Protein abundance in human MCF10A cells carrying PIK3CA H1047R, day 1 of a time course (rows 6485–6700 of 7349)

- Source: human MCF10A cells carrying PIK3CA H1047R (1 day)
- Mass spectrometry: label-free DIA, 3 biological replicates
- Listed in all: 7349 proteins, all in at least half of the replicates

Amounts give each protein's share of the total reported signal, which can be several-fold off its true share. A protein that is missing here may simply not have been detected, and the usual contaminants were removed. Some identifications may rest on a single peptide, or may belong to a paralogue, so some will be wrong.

6485. LETM2, LETM1 domain-containing protein LETM2, mitochondrial — 0.79 ppm
6486. KCTD5, BTB/POZ domain-containing protein KCTD5 — 0.79 ppm
6487. MUCL1, Mucin-like protein 1 — 0.79 ppm
6488. UBB, Polyubiquitin-B — 0.79 ppm
6489. P4HTM, Transmembrane prolyl 4-hydroxylase — 0.78 ppm
6490. NUDT6, Nucleoside diphosphate-linked moiety X motif 6 — 0.78 ppm
6491. ROGDI, Protein rogdi homolog — 0.78 ppm
6492. SLC25A29, Mitochondrial basic amino acids transporter — 0.78 ppm
6493. CHKB, Choline/ethanolamine kinase — 0.78 ppm
6494. FLCN, Folliculin — 0.77 ppm
6495. TICAM1, TIR domain-containing adapter molecule 1 — 0.77 ppm
6496. TRMT2B, tRNA (uracil-5-)-methyltransferase homolog B — 0.77 ppm
6497. UIMC1, BRCA1-A complex subunit RAP80 — 0.77 ppm
6498. PPP1R37, Protein phosphatase 1 regulatory subunit 37 — 0.77 ppm
6499. TSC22D1, TSC22 domain family protein 1 — 0.77 ppm
6500. KDM1B, Lysine-specific histone demethylase 2 — 0.77 ppm
6501. IDUA, Alpha-L-iduronidase — 0.76 ppm
6502. NAA11, N-alpha-acetyltransferase 11 — 0.76 ppm
6503. STIM2, Stromal interaction molecule 2 — 0.76 ppm
6504. KRIT1, Krev interaction trapped protein 1 — 0.76 ppm
6505. CYSRT1, Cysteine-rich tail protein 1 — 0.76 ppm
6506. C11orf52, Uncharacterized protein C11orf52 — 0.76 ppm
6507. DFFB, DNA fragmentation factor subunit beta — 0.76 ppm
6508. SYF2, Pre-mRNA-splicing factor SYF2 — 0.76 ppm
6509. NRDE2, Nuclear exosome regulator NRDE2 — 0.76 ppm
6510. MAU2, MAU2 chromatid cohesion factor homolog — 0.76 ppm
6511. SMG6, Telomerase-binding protein EST1A — 0.75 ppm
6512. IFT57, Intraflagellar transport protein 57 homolog — 0.75 ppm
6513. IRX4, Iroquois-class homeodomain protein IRX-4 — 0.75 ppm
6514. LYSMD1, LysM and putative peptidoglycan-binding domain-containing protein 1 — 0.75 ppm
6515. AMIGO2, Amphoterin-induced protein 2 — 0.75 ppm
6516. SHB, SH2 domain-containing adapter protein B — 0.75 ppm
6517. NKAP, NF-kappa-B-activating protein — 0.75 ppm
6518. SLC25A26, Mitochondrial S-adenosylmethionine carrier protein — 0.75 ppm
6519. ZNF280C, Zinc finger protein 280C — 0.75 ppm
6520. PPFIA3, Liprin-alpha-3 — 0.74 ppm
6521. CIB1, Calcium and integrin-binding protein 1 — 0.74 ppm
6522. USP33, Ubiquitin carboxyl-terminal hydrolase 33 — 0.74 ppm
6523. CTSV, Cathepsin L2 — 0.74 ppm, found in 2 of 3
6524. MCEE, Methylmalonyl-CoA epimerase, mitochondrial — 0.74 ppm
6525. DMAC1, Distal membrane-arm assembly complex protein 1 — 0.74 ppm
6526. GGACT, Gamma-glutamylaminecyclotransferase — 0.74 ppm
6527. TEFM, Transcription elongation factor, mitochondrial — 0.74 ppm
6528. TDP2, Tyrosyl-DNA phosphodiesterase 2 — 0.73 ppm
6529. ZER1, Protein zer-1 homolog — 0.73 ppm
6530. CITED4, Cbp/p300-interacting transactivator 4 — 0.73 ppm
6531. TADA1, Transcriptional adapter 1 — 0.73 ppm
6532. NTAQ1, Protein N-terminal glutamine amidohydrolase — 0.73 ppm
6533. FBH1, F-box DNA helicase 1 — 0.73 ppm
6534. NABP1, SOSS complex subunit B2 — 0.73 ppm
6535. LENG1, Leukocyte receptor cluster member 1 — 0.73 ppm
6536. TMEM35B, Transmembrane protein 35B — 0.73 ppm
6537. ATP5MF, ATP synthase F(0) complex subunit f, mitochondrial — 0.73 ppm
6538. TENM3, Teneurin-3 — 0.73 ppm
6539. SOWAHA, Ankyrin repeat domain-containing protein SOWAHA — 0.72 ppm
6540. MAFF, Transcription factor MafF — 0.72 ppm
6541. GIGYF1, GRB10-interacting GYF protein 1 — 0.72 ppm
6542. PER1, Period circadian protein homolog 1 — 0.72 ppm
6543. APH1A, Gamma-secretase subunit APH-1A — 0.72 ppm
6544. LRRC20, Leucine-rich repeat-containing protein 20 — 0.72 ppm
6545. PI4K2B, Phosphatidylinositol 4-kinase type 2-beta — 0.72 ppm
6546. TTC33, Tetratricopeptide repeat protein 33 — 0.72 ppm
6547. TPCN1, Two pore channel protein 1 — 0.72 ppm
6548. PCNT, Pericentrin — 0.71 ppm
6549. SH3BGRL2, SH3 domain-binding glutamic acid-rich-like protein 2 — 0.71 ppm
6550. CAMK2N1/CAMK2N2, Calcium/calmodulin-dependent protein kinase II inhibitor 1 — 0.71 ppm
6551. DXO, Decapping and exoribonuclease protein — 0.71 ppm
6552. PADI2, Protein-arginine deiminase type-2 — 0.71 ppm, found in 2 of 3
6553. RSRC1, Serine/Arginine-related protein 53 — 0.71 ppm
6554. DAPP1, Dual adapter for phosphotyrosine and 3-phosphotyrosine and 3-phosphoinositide — 0.71 ppm
6555. ANTKMT, Adenine nucleotide translocase lysine N-methyltransferase — 0.71 ppm
6556. SLC8B1, Mitochondrial sodium/calcium exchanger protein — 0.71 ppm
6557. FAM234A, Protein FAM234A — 0.7 ppm
6558. RPS6KC1, Ribosomal protein S6 kinase delta-1 — 0.7 ppm
6559. GPATCH1, G patch domain-containing protein 1 — 0.7 ppm
6560. CENPK, Centromere protein K — 0.7 ppm
6561. ESR1, Estrogen receptor — 0.7 ppm
6562. NCOA7, Nuclear receptor coactivator 7 — 0.7 ppm
6563. RAB36, Ras-related protein Rab-36 — 0.69 ppm
6564. RASSF8, Ras association domain-containing protein 8 — 0.69 ppm
6565. NOTCH3, Neurogenic locus notch homolog protein 3 — 0.69 ppm
6566. DCAF11, DDB1- and CUL4-associated factor 11 — 0.69 ppm
6567. MAZ, Myc-associated zinc finger protein — 0.69 ppm
6568. SSBP4, Single-stranded DNA-binding protein 4 — 0.69 ppm
6569. TOP3A, DNA topoisomerase 3-alpha — 0.69 ppm
6570. ATP5MC1/ATP5MC3/ATP5MC2, ATP synthase F(0) complex subunit C1, mitochondrial — 0.68 ppm
6571. ZCCHC10, Zinc finger CCHC domain-containing protein 10 — 0.68 ppm
6572. KBTBD2, Kelch repeat and BTB domain-containing protein 2 — 0.68 ppm
6573. RAP1GAP2, Rap1 GTPase-activating protein 2 — 0.68 ppm
6574. MAP2K6, Dual specificity mitogen-activated protein kinase kinase 6 — 0.68 ppm
6575. SIN3B, Paired amphipathic helix protein Sin3b — 0.68 ppm
6576. MFAP3, Microfibril-associated glycoprotein 3 — 0.68 ppm
6577. MAN2B2, Epididymis-specific alpha-mannosidase — 0.67 ppm
6578. DTWD1, tRNA-uridine aminocarboxypropyltransferase 1 — 0.67 ppm
6579. NUS1, Dehydrodolichyl diphosphate synthase complex subunit NUS1 — 0.67 ppm
6580. ARVCF, Splicing regulator ARVCF — 0.67 ppm
6581. RSBN1L, Lysine-specific demethylase RSBN1L — 0.67 ppm
6582. SLBP, Histone RNA hairpin-binding protein — 0.67 ppm
6583. CCNT2, Cyclin-T2 — 0.67 ppm
6584. DHX40, Probable ATP-dependent RNA helicase DHX40 — 0.67 ppm
6585. PHF10, PHD finger protein 10 — 0.67 ppm
6586. SPAG9, C-Jun-amino-terminal kinase-interacting protein 4 — 0.67 ppm
6587. NFRKB, Nuclear factor related to kappa-B-binding protein — 0.66 ppm
6588. CWC25, Pre-mRNA-splicing factor CWC25 homolog — 0.66 ppm
6589. DCAF10, DDB1- and CUL4-associated factor 10 — 0.66 ppm
6590. ZNF24, Zinc finger protein 24 — 0.66 ppm
6591. TNFRSF6B, Tumor necrosis factor receptor superfamily member 6B — 0.66 ppm
6592. ADCY3, Adenylate cyclase type 3 — 0.66 ppm
6593. SLC36A1, Proton-coupled amino acid transporter 1 — 0.66 ppm
6594. UGCG, Ceramide glucosyltransferase — 0.66 ppm
6595. TOMM7, Mitochondrial import receptor subunit TOM7 homolog — 0.65 ppm, found in 2 of 3
6596. RPP25, Ribonuclease P protein subunit p25 — 0.65 ppm
6597. VRK3, Serine/threonine-protein kinase VRK3 — 0.65 ppm
6598. DSN1, Kinetochore-associated protein DSN1 homolog — 0.65 ppm
6599. BLTP3B, Bridge-like lipid transfer protein family member 3B — 0.65 ppm
6600. HSD11B2, 11-beta-hydroxysteroid dehydrogenase type 2 — 0.65 ppm
6601. FOXP4, Forkhead box protein P4 — 0.65 ppm
6602. OMA1, Metalloendopeptidase OMA1, mitochondrial — 0.64 ppm
6603. PIKFYVE, 1-phosphatidylinositol 3-phosphate 5-kinase — 0.64 ppm
6604. BRMS1, Breast cancer metastasis-suppressor 1 — 0.64 ppm
6605. ATG4C, Cysteine protease ATG4C — 0.64 ppm
6606. TFDP3, Transcription factor Dp family member 3 — 0.64 ppm
6607. ARHGEF4, Rho guanine nucleotide exchange factor 4 — 0.64 ppm
6608. IQSEC2, IQ motif and SEC7 domain-containing protein 2 — 0.64 ppm
6609. PKIG, cAMP-dependent protein kinase inhibitor gamma — 0.64 ppm
6610. FAM117B, Protein FAM117B — 0.64 ppm
6611. ANKRD2, Ankyrin repeat domain-containing protein 2 — 0.64 ppm
6612. ZDHHC17, Palmitoyltransferase ZDHHC17 — 0.63 ppm
6613. CHTF8, Chromosome transmission fidelity protein 8 homolog — 0.63 ppm
6614. PIGQ, Phosphatidylinositol N-acetylglucosaminyltransferase subunit Q — 0.63 ppm, found in 2 of 3
6615. VHL, von Hippel-Lindau disease tumor suppressor — 0.63 ppm
6616. RAB31, Ras-related protein Rab-31 — 0.63 ppm
6617. NUMA1, Nuclear mitotic apparatus protein 1 — 0.63 ppm
6618. EZH2, Histone-lysine N-methyltransferase EZH2 — 0.63 ppm
6619. FBXO28, F-box only protein 28 — 0.63 ppm
6620. RNF145, RING finger protein 145 — 0.63 ppm
6621. NFIX, Nuclear factor 1 X-type — 0.63 ppm
6622. GPCPD1, Glycerophosphocholine phosphodiesterase GPCPD1 — 0.63 ppm
6623. GBP3, Guanylate-binding protein 3 — 0.62 ppm
6624. FASTKD3, FAST kinase domain-containing protein 3, mitochondrial — 0.62 ppm
6625. SKP2, S-phase kinase-associated protein 2 — 0.62 ppm
6626. CHEK2, Serine/threonine-protein kinase Chk2 — 0.62 ppm
6627. BPGM, Bisphosphoglycerate mutase — 0.62 ppm
6628. C6orf136, Uncharacterized protein C6orf136 — 0.62 ppm
6629. TTC39B, Tetratricopeptide repeat protein 39B — 0.62 ppm
6630. CHST3, Carbohydrate sulfotransferase 3 — 0.62 ppm
6631. CNST, Consortin — 0.61 ppm
6632. PHLDA3, Pleckstrin homology-like domain family A member 3 — 0.61 ppm
6633. STRADA, STE20-related kinase adapter protein alpha — 0.61 ppm
6634. SRD5A3, Polyprenal reductase — 0.6 ppm
6635. RP9, Retinitis pigmentosa 9 protein — 0.6 ppm
6636. RAP1GAP, Rap1 GTPase-activating protein 1 — 0.6 ppm
6637. CENPS, Centromere protein S — 0.6 ppm
6638. EIF5A2, Eukaryotic translation initiation factor 5A-2 — 0.6 ppm
6639. SDHD, Succinate dehydrogenase [ubiquinone] cytochrome b small subunit, mitochondrial — 0.6 ppm
6640. CENPE, Centromere-associated protein E — 0.59 ppm
6641. EFEMP1, EGF-containing fibulin-like extracellular matrix protein 1 — 0.59 ppm
6642. FDX2, Ferredoxin-2, mitochondrial — 0.59 ppm
6643. TPST2, Protein-tyrosine sulfotransferase 2 — 0.59 ppm
6644. TMTC4, Protein O-mannosyl-transferase TMTC4 — 0.58 ppm
6645. UTP23, rRNA-processing protein UTP23 homolog — 0.58 ppm
6646. PPIP5K1, Inositol hexakisphosphate and diphosphoinositol-pentakisphosphate kinase 1 — 0.58 ppm
6647. SNX19, Sorting nexin-19 — 0.58 ppm
6648. NEMP1, Nuclear envelope integral membrane protein 1 — 0.58 ppm
6649. KHDRBS3, KH domain-containing, RNA-binding, signal transduction-associated protein 3 — 0.58 ppm
6650. IREB2, Iron-responsive element-binding protein 2 — 0.58 ppm
6651. DGCR8, Microprocessor complex subunit DGCR8 — 0.58 ppm
6652. CASC3, Protein CASC3 — 0.58 ppm
6653. C19orf47, Uncharacterized protein C19orf47 — 0.58 ppm
6654. MSL1, Male-specific lethal 1 homolog — 0.58 ppm
6655. RMDN2, Regulator of microtubule dynamics protein 2 — 0.58 ppm
6656. HMMR, Hyaluronan mediated motility receptor — 0.58 ppm
6657. VSIR, V-type immunoglobulin domain-containing suppressor of T-cell activation — 0.57 ppm
6658. PLSCR1, Phospholipid scramblase 1 — 0.57 ppm
6659. COA1, Cytochrome c oxidase assembly factor 1 homolog — 0.57 ppm
6660. PABIR2, PABIR family member 2 — 0.57 ppm
6661. ALG12, Dol-P-Man:Man(7)GlcNAc(2)-PP-Dol alpha-1,6-mannosyltransferase — 0.57 ppm
6662. MBD4, Methyl-CpG-binding domain protein 4 — 0.57 ppm
6663. NDFIP2, NEDD4 family-interacting protein 2 — 0.57 ppm
6664. TTC7A, Tetratricopeptide repeat protein 7A — 0.57 ppm
6665. ERCC8, DNA excision repair protein ERCC-8 — 0.57 ppm
6666. PFKFB4, 6-phosphofructo-2-kinase/fructose-2,6-bisphosphatase 4 — 0.56 ppm, found in 2 of 3
6667. TIMELESS, Protein timeless homolog — 0.56 ppm
6668. NGRN, Neugrin — 0.56 ppm
6669. CDKN1B, Cyclin-dependent kinase inhibitor 1B — 0.56 ppm
6670. MRS2, Magnesium transporter MRS2 homolog, mitochondrial — 0.56 ppm
6671. MEN1, Menin — 0.56 ppm
6672. VKORC1, Vitamin K epoxide reductase complex subunit 1 — 0.56 ppm, found in 2 of 3
6673. SLC9A7, Sodium/hydrogen exchanger 7 — 0.56 ppm
6674. SCNN1A, Epithelial sodium channel subunit alpha — 0.56 ppm
6675. TMEM186, Transmembrane protein 186 — 0.55 ppm
6676. MED25, Mediator of RNA polymerase II transcription subunit 25 — 0.55 ppm
6677. LHFPL2, LHFPL tetraspan subfamily member 2 protein — 0.55 ppm
6678. PIGM, GPI alpha-1,4-mannosyltransferase I, catalytic subunit — 0.55 ppm
6679. TRPC4AP, Short transient receptor potential channel 4-associated protein — 0.55 ppm
6680. HIVEP2, Transcription factor HIVEP2 — 0.54 ppm
6681. PTCD2, Pentatricopeptide repeat-containing protein 2, mitochondrial — 0.54 ppm, found in 2 of 3
6682. ABHD17B, Alpha/beta hydrolase domain-containing protein 17B — 0.54 ppm
6683. CDAN1, Codanin-1 — 0.54 ppm
6684. CEP85, Centrosomal protein of 85 kDa — 0.54 ppm
6685. GTF2H5, General transcription factor IIH subunit 5 — 0.54 ppm
6686. GPAM, Glycerol-3-phosphate acyltransferase 1, mitochondrial — 0.54 ppm
6687. ZNF99, Zinc finger protein 99 — 0.54 ppm
6688. VEZF1, Vascular endothelial zinc finger 1 — 0.54 ppm
6689. HAUS7, HAUS augmin-like complex subunit 7 — 0.54 ppm
6690. PGPEP1, Pyroglutamyl-peptidase 1 — 0.53 ppm
6691. JUN, Transcription factor Jun — 0.53 ppm
6692. PEX26, Peroxisome assembly protein 26 — 0.53 ppm
6693. TSPAN4, Tetraspanin-4 — 0.53 ppm, found in 2 of 3
6694. RAB3IP, Rab-3A-interacting protein — 0.53 ppm
6695. ANKMY2, Ankyrin repeat and MYND domain-containing protein 2 — 0.53 ppm
6696. KLF13, Krueppel-like factor 13 — 0.53 ppm
6697. FANCL, E3 ubiquitin-protein ligase FANCL — 0.53 ppm
6698. TRIM36, E3 ubiquitin-protein ligase TRIM36 — 0.53 ppm
6699. TRIM59, Tripartite motif-containing protein 59 — 0.53 ppm
6700. NOS1AP, Carboxyl-terminal PDZ ligand of neuronal nitric oxide synthase protein — 0.52 ppm